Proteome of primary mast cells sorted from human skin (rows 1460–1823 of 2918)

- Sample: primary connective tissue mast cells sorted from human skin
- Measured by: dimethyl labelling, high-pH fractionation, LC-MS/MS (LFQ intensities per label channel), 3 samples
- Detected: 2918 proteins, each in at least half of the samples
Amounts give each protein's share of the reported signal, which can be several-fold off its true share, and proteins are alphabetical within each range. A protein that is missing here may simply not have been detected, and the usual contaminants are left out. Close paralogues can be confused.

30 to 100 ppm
symbol,accession,description
AAMDC,Q9H7C9,Mth938 domain-containing protein
AKR7A2,O43488,Aflatoxin B1 aldehyde reductase member 2
APOOL,Q6UXV4,MICOS complex subunit MIC27
ARL1,P40616,ADP-ribosylation factor-like protein 1
ATP2B4,P23634,Plasma membrane calcium-transporting ATPase 4
ATP5ME,P56385,"ATP synthase F(0) complex subunit e, mitochondrial"
BPNT1,O95861,"3'(2'),5'-bisphosphate nucleotidase 1"
CASP8,Q14790,Caspase-8
CCAR1,Q8IX12,Cell division cycle and apoptosis regulator protein 1
CKAP5,Q14008,Cytoskeleton-associated protein 5
COPS3,Q9UNS2,COP9 signalosome complex subunit 3
CORO1A,P31146,Coronin-1A
CREB1/CREM,P16220,Cyclic AMP-responsive element-binding protein 1
CSNK2B,P67870,Casein kinase II subunit beta
CZIB,Q9NWV4,CXXC motif containing zinc binding protein
DBN1,Q16643,Drebrin
DCTN3,O75935,Dynactin subunit 3
DCTN4,Q9UJW0,Dynactin subunit 4
DNAJA1,P31689,DnaJ homolog subfamily A member 1
DPYD,Q12882,Dihydropyrimidine dehydrogenase [NADP(+)]
ECHDC1,Q9NTX5,Ethylmalonyl-CoA decarboxylase
EIF3M,Q7L2H7,Eukaryotic translation initiation factor 3 subunit M
EIF5,P55010,Eukaryotic translation initiation factor 5
EXOC6B,Q9Y2D4,Exocyst complex component 6B
FEN1,P39748,Flap endonuclease 1
FUCA2,Q9BTY2,Plasma alpha-L-fucosidase
FYCO1,Q9BQS8,FYVE and coiled-coil domain-containing protein 1
G3BP1,Q13283,Ras GTPase-activating protein-binding protein 1
GLUL,P15104,Glutamine synthetase
GMPPA,Q96IJ6,Mannose-1-phosphate guanylyltransferase regulatory subunit alpha
GPAT3,Q53EU6,Glycerol-3-phosphate acyltransferase 3
GYG1,P46976,Glycogenin-1
HACD3,Q9P035,Very-long-chain (3R)-3-hydroxyacyl-CoA dehydratase 3
HARS1,P12081,"Histidine--tRNA ligase, cytoplasmic"
HIBADH,P31937,"3-hydroxyisobutyrate dehydrogenase, mitochondrial"
HS1BP3,Q53T59,HCLS1-binding protein 3
HSPA2,P54652,Heat shock-related 70 kDa protein 2
HYI,Q5T013,Putative hydroxypyruvate isomerase
LGALS8,O00214,Galectin-8
LNPK,Q9C0E8,Endoplasmic reticulum junction formation protein lunapark
LRMDA,Q9H2I8,Leucine-rich melanocyte differentiation-associated protein
LSM4,Q9Y4Z0,U6 snRNA-associated Sm-like protein LSm4
MANBA,O00462,Beta-mannosidase
MAPKAPK3,Q16644,MAP kinase-activated protein kinase 3
MCCC2,Q9HCC0,"Methylcrotonoyl-CoA carboxylase beta chain, mitochondrial"
METAP2,P50579,Methionine aminopeptidase 2
MYDGF,Q969H8,Myeloid-derived growth factor
NAMPT,P43490,Nicotinamide phosphoribosyltransferase
NAP1L4,Q99733,Nucleosome assembly protein 1-like 4
NBAS,A2RRP1,NBAS subunit of NRZ tethering complex
NCKAP1L,P55160,Nck-associated protein 1-like
NDC80,O14777,Kinetochore protein NDC80 homolog
NDUFB10,O96000,NADH dehydrogenase [ubiquinone] 1 beta subcomplex subunit 10
NDUFS8,O00217,"NADH dehydrogenase [ubiquinone] iron-sulfur protein 8, mitochondrial"
NENF,Q9UMX5,Neudesin
OSTF1,Q92882,Osteoclast-stimulating factor 1
PBXIP1,Q96AQ6,Pre-B-cell leukemia transcription factor-interacting protein 1
PCCB,P05166,"Propionyl-CoA carboxylase beta chain, mitochondrial"
PCNA,P12004,Proliferating cell nuclear antigen
PEF1,Q9UBV8,Peflin
PFDN1,O60925,Prefoldin subunit 1
PFDN6,O15212,Prefoldin subunit 6
PITRM1,Q5JRX3,"Presequence protease, mitochondrial"
POLR2B,P30876,DNA-directed RNA polymerase II subunit RPB2
PPIH,O43447,Peptidyl-prolyl cis-trans isomerase H
PPP2R5A,Q15172,Serine/threonine-protein phosphatase 2A 56 kDa regulatory subunit alpha isoform
PREP,P48147,Prolyl endopeptidase
PRKCD,Q05655,Protein kinase C delta type
PSMD7,P51665,26S proteasome non-ATPase regulatory subunit 7
QARS1,P47897,Glutamine--tRNA ligase
QDPR,P09417,Dihydropteridine reductase
RAD21,O60216,Double-strand-break repair protein rad21 homolog
RASSF2,P50749,Ras association domain-containing protein 2
RBM12,Q9NTZ6,RNA-binding protein 12
RBM39,Q14498,RNA-binding protein 39
RBM8A,Q9Y5S9,RNA-binding protein 8A
RGS10,O43665,Regulator of G-protein signaling 10
RRAGA/RRAGB,Q7L523,Ras-related GTP-binding protein A
RRAGC/RRAGD,Q9HB90,Ras-related GTP-binding protein C
SF3A2,Q15428,Splicing factor 3A subunit 2
SLC27A3,Q5K4L6,Long-chain fatty acid transport protein 3
SLPI,P03973,Antileukoproteinase
SMS,P52788,Spermine synthase
SPN,P16150,Leukosialin
STK26,Q9P289,Serine/threonine-protein kinase 26
SULT1A1/SULT1A2,P50225,Sulfotransferase 1A1
SUPT5H,O00267,Transcription elongation factor SPT5
TBL1XR1/TBL1X,Q9BZK7,F-box-like/WD repeat-containing protein TBL1XR1
TBL2,Q9Y4P3,Transducin beta-like protein 2
TIMM10,P62072,Mitochondrial import inner membrane translocase subunit Tim10
TIPRL,O75663,TIP41-like protein
TMED2,Q15363,Transmembrane emp24 domain-containing protein 2
TRAP1,Q12931,"Heat shock protein 75 kDa, mitochondrial"
UNC45A,Q9H3U1,Protein unc-45 homolog A
VPS26C,O14972,Vacuolar protein sorting-associated protein 26C
VPS35L,Q7Z3J2,VPS35 endosomal protein-sorting factor-like

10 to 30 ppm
gene,protein_id,name
ABRAXAS2,Q15018,BRISC complex subunit Abraxas 2
ACAA1,P09110,"3-ketoacyl-CoA thiolase, peroxisomal"
ACAP2,Q15057,"Arf-GAP with coiled-coil, ANK repeat and PH domain-containing protein 2"
ACAT2,Q9BWD1,"Acetyl-CoA acetyltransferase, cytosolic"
ACOT7,O00154,Cytosolic acyl coenzyme A thioester hydrolase
ACSL1,P33121,Long-chain-fatty-acid--CoA ligase 1
ADA,P00813,Adenosine deaminase
ADAR,P55265,Double-stranded RNA-specific adenosine deaminase
AIMP1,Q12904,Aminoacyl tRNA synthase complex-interacting multifunctional protein 1
AKAP13,Q12802,A-kinase anchor protein 13
ALDH1B1,P30837,"Aldehyde dehydrogenase X, mitochondrial"
AP1S2,P56377,AP-1 complex subunit sigma-2
AP2M1,Q96CW1,AP-2 complex subunit mu
AP3M1,Q9Y2T2,AP-3 complex subunit mu-1
ARF5,P84085,ADP-ribosylation factor 5
ARHGAP15,Q53QZ3,Rho GTPase-activating protein 15
ARHGAP45,Q92619,Rho GTPase-activating protein 45
ARHGEF1,Q92888,Rho guanine nucleotide exchange factor 1
ARHGEF2,Q92974,Rho guanine nucleotide exchange factor 2
ARMC1,Q9NVT9,Armadillo repeat-containing protein 1
ARPC1A,Q92747,Actin-related protein 2/3 complex subunit 1A
ARSB,P15848,Arylsulfatase B
ATP6V0A1,Q93050,V-type proton ATPase 116 kDa subunit a 1
ATP6V1D,Q9Y5K8,V-type proton ATPase subunit D
ATP6V1G1,O75348,V-type proton ATPase subunit G 1
ATRIP,Q8WXE1,ATR-interacting protein
B4DLN1,B4DLN1,Mitochondrial dicarboxylate carrier
BCKDHB,P21953,"2-oxoisovalerate dehydrogenase subunit beta, mitochondrial"
BRCC3,P46736,Lys-63-specific deubiquitinase BRCC36
BROX,Q5VW32,BRO1 domain-containing protein BROX
BSG,P35613,Basigin
BST2,Q10589,Bone marrow stromal antigen 2
BTF3L4,Q96K17,Transcription factor BTF3 homolog 4
CAMK2G,Q13555,Calcium/calmodulin-dependent protein kinase type II subunit gamma
CBX5,P45973,Chromobox protein homolog 5
CC2D1A,Q6P1N0,Coiled-coil and C2 domain-containing protein 1A
CD33,P20138,Myeloid cell surface antigen CD33
CD46,P15529,Membrane cofactor protein
CDK6,Q00534,Cyclin-dependent kinase 6
CHERP,Q8IWX8,Calcium homeostasis endoplasmic reticulum protein
CHMP6,Q96FZ7,Charged multivesicular body protein 6
CISD1,Q9NZ45,CDGSH iron-sulfur domain-containing protein 1
CISD2,Q8N5K1,CDGSH iron-sulfur domain-containing protein 2
CLINT1,Q14677,Clathrin interactor 1
CNBP,P62633,CCHC-type zinc finger nucleic acid binding protein
COBLL1,Q53SF7,Cordon-bleu protein-like 1
COMMD1,Q8N668,COMM domain-containing protein 1
COX7A1,P24310,"Cytochrome c oxidase subunit 7A1, mitochondrial"
CPSF3,Q9UKF6,Cleavage and polyadenylation specificity factor subunit 3
CSDE1,O75534,Cold shock domain-containing protein E1
CTSS,P25774,Cathepsin S
CUL2,Q13617,Cullin-2
CUL4B,Q13620,Cullin-4B
CUTA,O60888,Protein CutA
DCAKD,Q8WVC6,Dephospho-CoA kinase domain-containing protein
DDRGK1,Q96HY6,DDRGK domain-containing protein 1
DDX18,Q9NVP1,ATP-dependent RNA helicase DDX18
DDX19A/DDX19B,Q9NUU7,ATP-dependent RNA helicase DDX19A
DDX23,Q9BUQ8,Probable ATP-dependent RNA helicase DDX23
DDX3X,A0A2R8Y5G6,ATP-dependent RNA helicase DDX3X
DDX46,Q7L014,Probable ATP-dependent RNA helicase DDX46
DEF6,Q9H4E7,Differentially expressed in FDCP 6 homolog
DGKZ,Q13574,Diacylglycerol kinase zeta
DOCK8,Q8NF50,Dedicator of cytokinesis protein 8
DOK3,Q7L591,Docking protein 3
DRAP1,Q14919,Dr1-associated corepressor
DYNLRB1/DYNLRB2,Q9NP97,Dynein light chain roadblock-type 1
ECI2,O75521,Enoyl-CoA delta isomerase 2
EEF1E1,O43324,Eukaryotic translation elongation factor 1 epsilon-1
EIF2S2,P20042,Eukaryotic translation initiation factor 2 subunit 2
EIF3G,O75821,Eukaryotic translation initiation factor 3 subunit G
EIF3J,O75822,Eukaryotic translation initiation factor 3 subunit J
EIF4G1,Q04637,Eukaryotic translation initiation factor 4 gamma 1
EMD,P50402,Emerin
EML3,Q32P44,Echinoderm microtubule-associated protein-like 3
EML4,Q9HC35,Echinoderm microtubule-associated protein-like 4
ENOPH1,Q9UHY7,Enolase-phosphatase E1
EPB41,P11171,Protein 4.1
ETFDH,Q16134,"Electron transfer flavoprotein-ubiquinone oxidoreductase, mitochondrial"
FKBP15,Q5T1M5,FK506-binding protein 15
FKBP3,Q00688,Peptidyl-prolyl cis-trans isomerase FKBP3
FN3K,Q9H479,Fructosamine-3-kinase
FTSJ3,Q8IY81,pre-rRNA 2'-O-ribose RNA methyltransferase FTSJ3
GALK2,Q01415,N-acetylgalactosamine kinase
GALT,P07902,Galactose-1-phosphate uridylyltransferase
GCHFR,P30047,GTP cyclohydrolase 1 feedback regulatory protein
GFUS,Q13630,GDP-L-fucose synthase
GLRX3,O76003,Glutaredoxin-3
GLTP,Q9NZD2,Glycolipid transfer protein
GLYR1,Q49A26,Cytokine-like nuclear factor N-PAC
GMPPB,Q9Y5P6,Mannose-1-phosphate guanylyltransferase catalytic subunit beta
GRK2,P25098,Beta-adrenergic receptor kinase 1
GSPT1,P15170,Eukaryotic peptide chain release factor GTP-binding subunit ERF3A
GSTT1,P30711,Glutathione S-transferase theta-1
HAGH,Q16775,"Hydroxyacylglutathione hydrolase, mitochondrial"
HDLBP,Q00341,Vigilin
HERC4,Q5GLZ8,Probable E3 ubiquitin-protein ligase HERC4
HNRNPH2,P55795,Heterogeneous nuclear ribonucleoprotein H2
HSD17B8,Q92506,(3R)-3-hydroxyacyl-CoA dehydrogenase
IFI30,P13284,Gamma-interferon-inducible lysosomal thiol reductase
IGHA1,P01876,Immunoglobulin heavy constant alpha 1
IKBKG,Q9Y6K9,NF-kappa-B essential modulator
IRF2BP2,Q7Z5L9,Interferon regulatory factor 2-binding protein 2
ISOC1,Q96CN7,Isochorismatase domain-containing protein 1
JUP,P14923,Junction plakoglobin
LAIR1,Q6GTX8,Leukocyte-associated immunoglobulin-like receptor 1
LANCL2,Q9NS86,LanC-like protein 2
LAT2,Q9GZY6,Linker for activation of T-cells family member 2
LSM5,Q9Y4Y9,U6 snRNA-associated Sm-like protein LSm5
LSM7,Q9UK45,U6 snRNA-associated Sm-like protein LSm7
LYPLA2,O95372,Acyl-protein thioesterase 2
MAGT1,Q9H0U3,Dolichyl-diphosphooligosaccharide--protein glycosyltransferase subunit MAGT1
MAP2K2,P36507,Dual specificity mitogen-activated protein kinase kinase 2
MAPRE2,Q15555,Microtubule-associated protein RP/EB family member 2
MARK2,Q7KZI7,Serine/threonine-protein kinase MARK2
MARS1,P56192,"Methionine--tRNA ligase, cytoplasmic"
MBNL1,Q9NR56,Muscleblind-like protein 1
MDC1,Q14676,Mediator of DNA damage checkpoint protein 1
MELTF,P08582,Melanotransferrin
MIER1,Q8N108,Mesoderm induction early response protein 1
MMUT,P22033,"Methylmalonyl-CoA mutase, mitochondrial"
MOB4,Q9Y3A3,MOB-like protein phocein
MPG,P29372,DNA-3-methyladenine glycosylase
MPP1,Q00013,55 kDa erythrocyte membrane protein
MPV17,P39210,Mitochondrial inner membrane protein Mpv17
MYH7,P12883,Myosin-7
NACA,Q13765,Nascent polypeptide-associated complex subunit alpha
NBEAL2,Q6ZNJ1,Neurobeachin-like protein 2
NCK1,P16333,SH2/SH3 adapter protein NCK1
NDST2,P52849,Bifunctional heparan sulfate N-deacetylase/N-sulfotransferase 2
NDUFA10,O95299,"NADH dehydrogenase [ubiquinone] 1 alpha subcomplex subunit 10, mitochondrial"
NDUFA8,P51970,NADH dehydrogenase [ubiquinone] 1 alpha subcomplex subunit 8
NDUFA9,Q16795,"NADH dehydrogenase [ubiquinone] 1 alpha subcomplex subunit 9, mitochondrial"
NDUFS2,O75306,"NADH dehydrogenase [ubiquinone] iron-sulfur protein 2, mitochondrial"
NEDD8,Q15843,Ubiquitin-like protein NEDD8
NFS1,Q9Y697,Cysteine desulfurase
NHP2,Q9NX24,H/ACA ribonucleoprotein complex subunit 2
NLRX1,Q86UT6,NLR family member X1
NMT2,O60551,Glycylpeptide N-tetradecanoyltransferase 2
NOP10,Q9NPE3,H/ACA ribonucleoprotein complex subunit 3
NPEPL1,Q8NDH3,Probable aminopeptidase NPEPL1
NSUN2,Q08J23,RNA cytosine C(5)-methyltransferase NSUN2
NT5C,Q8TCD5,"5'(3')-deoxyribonucleotidase, cytosolic type"
NUP155,O75694,Nuclear pore complex protein Nup155
NUP210,Q8TEM1,Nuclear pore membrane glycoprotein 210
NUP37,Q8NFH4,Nucleoporin Nup37
NUP62,P37198,Nuclear pore glycoprotein p62
ORM1,P02763,Alpha-1-acid glycoprotein 1
PABPN1/BCL2L2,Q86U42,Polyadenylate-binding protein 2
PAFAH1B2,P68402,Platelet-activating factor acetylhydrolase IB subunit alpha2
PAXX,Q9BUH6,Protein PAXX
PCBD2,Q9H0N5,Pterin-4-alpha-carbinolamine dehydratase 2
PCCA,P05165,"Propionyl-CoA carboxylase alpha chain, mitochondrial"
PCTP,Q9UKL6,Phosphatidylcholine transfer protein
PDLIM5,Q96HC4,PDZ and LIM domain protein 5
PDS5A,Q29RF7,Sister chromatid cohesion protein PDS5 homolog A
PLBD2,Q8NHP8,Putative phospholipase B-like 2
PLD3,Q8IV08,5'-3' exonuclease PLD3
PLEKHO2,Q8TD55,Pleckstrin homology domain-containing family O member 2
PLPBP,O94903,Pyridoxal phosphate homeostasis protein
PLS3,P13797,Plastin-3
PMM2,O15305,Phosphomannomutase 2
PMPCB,O75439,Mitochondrial-processing peptidase subunit beta
PNN,Q9H307,Pinin
PNP,P00491,Purine nucleoside phosphorylase
PNPO,Q9NVS9,Pyridoxine-5'-phosphate oxidase
PNPT1,Q8TCS8,"Polyribonucleotide nucleotidyltransferase 1, mitochondrial"
POLR2A,P24928,DNA-directed RNA polymerase II subunit RPB1
POR,P16435,NADPH--cytochrome P450 reductase
PPCS,Q9HAB8,Phosphopantothenate--cysteine ligase
PPP1R18,Q6NYC8,Phostensin
PPP6C,O00743,Serine/threonine-protein phosphatase 6 catalytic subunit
PPP6R3,Q5H9R7,Serine/threonine-protein phosphatase 6 regulatory subunit 3
PRAF2,O60831,PRA1 family protein 2
PREB,Q9HCU5,Guanine nucleotide-exchange factor SEC12
PRNP,P04156,Major prion protein
PRPF6,O94906,Pre-mRNA-processing factor 6
PRPS2,P11908,Ribose-phosphate pyrophosphokinase 2
PSMB8,P28062,Proteasome subunit beta type-8
PSMD4,P55036,26S proteasome non-ATPase regulatory subunit 4
PSMD9,O00233,26S proteasome non-ATPase regulatory subunit 9
PSPC1,Q8WXF1,Paraspeckle component 1
PTPN11,Q06124,Tyrosine-protein phosphatase non-receptor type 11
RAB8B,Q92930,Ras-related protein Rab-8B
RABEP1,Q15276,Rab GTPase-binding effector protein 1
RAC1/RAC3,P63000,Ras-related C3 botulinum toxin substrate 1
RBBP4,Q09028,Histone-binding protein RBBP4
RCC1,P18754,Regulator of chromosome condensation
RFTN1,Q14699,Raftlin
RHEB,Q15382,GTP-binding protein Rheb
RHOT1,Q8IXI2,Mitochondrial Rho GTPase 1
RIGI,O95786,Antiviral innate immune response receptor RIG-I
RIN3,Q8TB24,Ras and Rab interactor 3
RPL26,P61254,Large ribosomal subunit protein uL24
RPL36,Q9Y3U8,Large ribosomal subunit protein eL36
RPS27L,Q71UM5,Ribosomal protein eS27-like
RPS6KA1,Q15418,Ribosomal protein S6 kinase alpha-1
RPUSD2,Q8IZ73,Pseudouridylate synthase RPUSD2
RTCA,O00442,RNA 3'-terminal phosphate cyclase
RUSF1,Q96GQ5,RUS family member 1
SCAMP3,O14828,Secretory carrier-associated membrane protein 3
SCCPDH,Q8NBX0,Saccharopine dehydrogenase-like oxidoreductase
SDF2L1,Q9HCN8,Stromal cell-derived factor 2-like protein 1
SDSL,Q96GA7,Serine dehydratase-like
SEC61B,P60468,Protein transport protein Sec61 subunit beta
SEC62,Q99442,Translocation protein SEC62
SEPHS1,P49903,"Selenide, water dikinase 1"
SEPTIN6,Q14141,Septin-6
SERPINF2,P08697,Alpha-2-antiplasmin
SKIC8,Q9GZS3,Superkiller complex protein 8
SLC27A2,O14975,Long-chain fatty acid transport protein 2
SLC9A1,P19634,Sodium/hydrogen exchanger 1
SLTM,Q9NWH9,SAFB-like transcription modulator
SMARCA5,O60264,SWI/SNF-related matrix-associated actin-dependent regulator of chromatin subfamily A member 5
SMARCD2,Q92925,SWI/SNF-related matrix-associated actin-dependent regulator of chromatin subfamily D member 2
SNRPB2,P08579,U2 small nuclear ribonucleoprotein B''
SNRPE,P62304,Small nuclear ribonucleoprotein E
SNRPF,P62306,Small nuclear ribonucleoprotein F
SNX12,Q9UMY4,Sorting nexin-12
SNX6,Q9UNH7,Sorting nexin-6
SPCS1,Q9Y6A9,Signal peptidase complex subunit 1
SPTLC1,O15269,Serine palmitoyltransferase 1
STAG2,Q8N3U4,Cohesin subunit SA-2
STRN,O43815,Striatin
STUB1,Q9UNE7,E3 ubiquitin-protein ligase CHIP
STX11,O75558,Syntaxin-11
SUMO1/SUMO1P1,P63165,Small ubiquitin-related modifier 1
SURF4,O15260,Surfeit locus protein 4
SYNE1,Q8NF91,Nesprin-1
TBC1D15,Q8TC07,TBC1 domain family member 15
TCEA1,P23193,Transcription elongation factor A protein 1
TIMM13,Q9Y5L4,Mitochondrial import inner membrane translocase subunit Tim13
TIMM50,Q3ZCQ8,Mitochondrial import inner membrane translocase subunit TIM50
TIMM8A,O60220,Mitochondrial import inner membrane translocase subunit Tim8 A
TMEM192,Q8IY95,Transmembrane protein 192
TMEM245,Q9H330,Transmembrane protein 245
TNPO3,Q9Y5L0,Transportin-3
TNS2,Q63HR2,Tensin-2
TOLLIP,Q9H0E2,Toll-interacting protein
TOM1,O60784,Target of Myb1 membrane trafficking protein
TP53BP1,Q12888,TP53-binding protein 1
TPT1,P13693,Translationally-controlled tumor protein
TRAPPC3,O43617,Trafficking protein particle complex subunit 3
TSPAN14,Q8NG11,Tetraspanin-14
TTC38,Q5R3I4,Tetratricopeptide repeat protein 38
TXNRD2,Q9NNW7,"Thioredoxin reductase 2, mitochondrial"
UBE2D3/UBE2D2,P61077,Ubiquitin-conjugating enzyme E2 D3
UBQLN1,Q9UMX0,Ubiquilin-1
UBXN4,Q92575,UBX domain-containing protein 4
UMPS,P11172,Uridine 5'-monophosphate synthase
UQCRH,P07919,"Cytochrome b-c1 complex subunit 6, mitochondrial"
UQCRQ,O14949,Cytochrome b-c1 complex subunit 8
USP15,Q9Y4E8,Ubiquitin carboxyl-terminal hydrolase 15
USP24,Q9UPU5,Ubiquitin carboxyl-terminal hydrolase 24
VBP1,P61758,Prefoldin subunit 3
VPS25,Q9BRG1,Vacuolar protein-sorting-associated protein 25
VPS26B,Q4G0F5,Vacuolar protein sorting-associated protein 26B
VPS4B,O75351,Vacuolar protein sorting-associated protein 4B
VTA1,Q9NP79,Vacuolar protein sorting-associated protein VTA1 homolog
VTI1B,Q9UEU0,Vesicle transport through interaction with t-SNAREs homolog 1B
WBP2,Q969T9,WW domain-binding protein 2
WDR18,Q9BV38,WD repeat-containing protein 18
XPNPEP1,Q9NQW7,Xaa-Pro aminopeptidase 1
XPOT,O43592,Exportin-T
XRN2,Q9H0D6,5'-3' exoribonuclease 2
ZMPSTE24,O75844,CAAX prenyl protease 1 homolog
ZNF730/ZNF107/ZNF43,Q6ZMV8,Putative zinc finger protein 730
ZW10,O43264,Centromere/kinetochore protein zw10 homolog